**Tubb4b, Tubulin beta-4B chain in Rattus norvegicus**

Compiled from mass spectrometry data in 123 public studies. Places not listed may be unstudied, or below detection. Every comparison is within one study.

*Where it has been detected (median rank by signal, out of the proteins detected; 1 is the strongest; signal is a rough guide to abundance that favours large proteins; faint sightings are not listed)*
  medial amygdala [no. 1 of 4500 (1 study)]
  neocortex [no. 1 of 3300 (1 study)]
  cultured neuronal cells [no. 5 of 6300 (1 study)]
  hippocampus [no. 4 of 4000 (11 studies, middle half 3 to 99)]
  INS-1 cells [no. 5 of 5000 (1 study)]
  cardiac fibroblasts [no. 4 of 2800 (1 study)]
  spinal dorsal horn [no. 4 of 1700 (1 study)]
  ovary [no. 6 of 2400 (1 study)]
  astrocytes [no. 9 of 2200 (2 studies)]
  cerebellar white matter [no. 15 of 4900 (1 study)]
  testis [no. 12 of 3000 (4 studies, 11 to 37)]
  ependymal cells [no. 8 of 1100 (1 study)]
  frontal cortex [no. 18 of 5800 (2 studies, 1 to 36)]
  brain [no. 14 of 3000 (8 studies, middle half 4 to 37)]
  neurointermediate lobe of pituitary [no. 25 of 7400 (2 studies, 6 to 44)]
  RCS cells [no. 18 of 3400 (1 study)]
  cerebellum molecular layer [no. 23 of 5100 (1 study)]
  cochlea [no. 15 of 2000 (1 study)]
  C6 cells [no. 12 of 1100 (2 studies, 10 to 15)]
  lung [no. 39 of 5100 (3 studies, 26 to 60)]
  spinal cord [no. 44 of 5500 (4 studies, 11 to 58)]
  left atrium [no. 45 of 5600 (1 study)]
  nucleus accumbens [no. 46 of 5900 (2 studies, 10 to 83)]
  right atrium [no. 46 of 5700 (1 study)]
  NR8383 macrophages [no. 22 of 1300 (1 study)]
  trigeminal ganglion [no. 45 of 4800 (1 study)]
  colon [no. 28 of 1800 (1 study)]
  spermatocytes [no. 47 of 4300 (1 study)]
  NR8383 cells [no. 46 of 3700 (2 studies, 22 to 70)]
  spleen [no. 39 of 2600 (1 study)]
  spermatids [no. 57 of 4200 (1 study)]
  liver microtissues [no. 28 of 880 (1 study)]
  cerebral cortex [no. 60 of 3900 (1 study)]
  submandibular gland [no. 70 of 4700 (1 study)]
  left ventricle [no. 94 of 5400 (1 study)]
  primary hepatocytes [no. 63 of 2200 (1 study)]
  kidney [no. 92 of 4000 (6 studies, 60 to 200)]
  heart ventricle [no. 68 of 2100 (1 study)]
  INS-1E cells [no. 120 of 6300 (2 studies, 120 to 130)]
  right ventricle [no. 89 of 3200 (2 studies, 76 to 100)]
  PC12 cells [no. 120 of 3600 (3 studies, 12 to 330)]
  cardiomyocytes [no. 120 of 3500 (4 studies, 8 to 930)]
  bronchoalveolar lavage fluid [no. 44 of 470 (1 study)]
  periodontal ligament [no. 29 of 190 (1 study)]
  plantaris muscle [no. 70 of 1100 (1 study)]
  retina [no. 49 of 520 (2 studies, 11 to 87)]
  skeletal muscle [no. 110 of 2600 (2 studies, 110 to 120)]
  muscle [no. 87 of 1400 (1 study)]
  heart left ventricle [no. 140 of 3300 (4 studies, 62 to 1400)]
  skin [no. 75 of 780 (1 study)]
  liver [no. 160 of 3300 (13 studies, middle half 87 to 240)]
  medial prefrontal cortex [no. 180 of 4500 (1 study)]
  cortical neurons [no. 160 of 3300 (2 studies, 2 to 320)]
  blood [no. 110 of 1400 (1 study)]
  heart [no. 130 of 2000 (11 studies, middle half 120 to 150)]
  gastrocnemius muscle [no. 61 of 400 (1 study)]
  kidney tubules [no. 260 of 5900 (1 study)]
  cerebrospinal fluid [no. 120 of 990 (1 study)]
  glomerulus [no. 290 of 6200 (1 study)]
  Sertoli cells [no. 240 of 4400 (1 study)]
  R28 cells [no. 240 of 4200 (1 study)]
  heart primordium [no. 340 of 7200 (1 study)]
  primitive heart tube [no. 370 of 7100 (1 study)]
  lateral septum [no. 360 of 3800 (1 study)]
  tendon [no. 90 of 220 (1 study)]
  tibialis anterior muscle [no. 210 of 640 (1 study)]
  atrial cardiomyocytes [no. 600 of 4400 (1 study)]
  thymus [no. 580 of 3800 (1 study)]
  INS-1 832/13 cells [no. 570 of 3200 (1 study)]
  urine [no. 470 of 1900 (1 study)]
  biotube graft [no. 740 of 1600 (1 study)]
  cardiomyocyte-neuron co-culture [no. 980 of 2500 (1 study)]
  oligodendrocyte precursor cells [no. 1500 of 3400 (1 study)]

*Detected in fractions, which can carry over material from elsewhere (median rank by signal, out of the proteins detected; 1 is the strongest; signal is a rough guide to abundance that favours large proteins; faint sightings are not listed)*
  spermatids, manchette [no. 1 of 1700 (1 study)]
  frontal cortex, synaptosomes [no. 2 of 6700 (1 study)]
  hippocampus, synaptoneurosomes [no. 6 of 3800 (1 study)]
  prefrontal cortex, non-synaptic mitochondria [no. 4 of 960 (1 study)]
  prefrontal cortex, synaptosomes [no. 9 of 1800 (1 study)]
  prefrontal cortex, synaptosol [no. 9 of 850 (1 study)]
  prefrontal cortex, cytosol [no. 26 of 1200 (2 studies, 25 to 26)]
  INS-1E cells, cytoplasm [no. 62 of 6800 (1 study)]
  PC12 cells, culture medium [no. 30 of 1600 (2 studies, 21 to 39)]
  cultured neuronal cells, culture medium [no. 41 of 2900 (1 study)]
  NR8383 cells, culture medium [no. 33 of 780 (1 study)]
  striatum, membranes [no. 68 of 2400 (1 study)]
  INS-1E cells, nucleus [no. 180 of 9300 (1 study)]
  heart, mitochondria [no. 84 of 790 (1 study)]
  spleen, extracellular matrix extract [no. 90 of 480 (1 study)]
  NR8383 macrophages, culture medium [no. 97 of 540 (1 study)]
  brain, synaptic vesicles [no. 230 of 2300 (2 studies, 170 to 290)]
  INS-1E cells, membranes [no. 490 of 9300 (1 study)]
  right ventricle, mitochondria [no. 460 of 2500 (1 study)]

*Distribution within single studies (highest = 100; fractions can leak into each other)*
  brain 100, testis 38, lung 26, spleen 22, down to liver 14
  testis 100, kidney 41, lung 41, skeletal muscle 27
  brain 100, testis 50, kidney 23, liver 16
  fractions of INS-1E cells: cytoplasm 100, nucleus 47, whole 30, membranes 10

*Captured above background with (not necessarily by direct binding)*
  streptavidin pull-downs of biotinylated proteins from cultured rat cortical neurons expressing BioID2 fusions; TTBK2 pull-down vs GFP control: 2.6-fold (n=3)
  anti-FLAG pull-downs from rat INS-1E cells transfected with Flag-TSC22D1 or empty Flag vector vs anti-FLAG pull-downs from rat INS-1E cells transfected with empty Flag vector; Flag-TSC22D1 pull-down vs Flag vector control, both at 2 mM glucose: 2.5-fold (n=3)
  anti-FLAG pull-downs from rat INS-1E cells transfected with Flag-TSC22D1 or empty Flag vector; Flag-TSC22D1 pull-down vs Flag vector control, both at 20 mM glucose: 2.7-fold (n=3)
  anti-HA pull-downs from rat INS-1E cells; Tent5a wild-type pull-down vs uninduced control pull-down: 6.5-fold (n=4)
  anti-HA pull-downs from rat INS-1E cells; catalytically inactive Tent5a M1 pull-down vs uninduced control pull-down: 12-fold (n=4)

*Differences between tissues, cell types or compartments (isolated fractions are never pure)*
  Rattus norvegicus brain; synaptic vesicle fraction vs synaptosome fraction: 8.4-fold lower (n=3)
  Rattus norvegicus; brain vs liver: 6.8-fold higher (n=3)
  Rattus norvegicus INS-1E cells; cytoplasm vs total lysate: 2.3-fold higher (n=3)
  Rattus norvegicus INS-1E cells; membrane fraction vs total lysate: 3.7-fold lower (n=3)
  Rattus norvegicus; liver vs brain: 7.5-fold lower (n=8, technical repeats)
  Rattus norvegicus; testis vs liver, both fresh frozen: 4.6-fold higher (n=4)
  Rattus norvegicus; testis vs kidney: 2.5-fold higher (n=4)
  Rattus norvegicus; testis vs liver: 2.7-fold higher (n=3)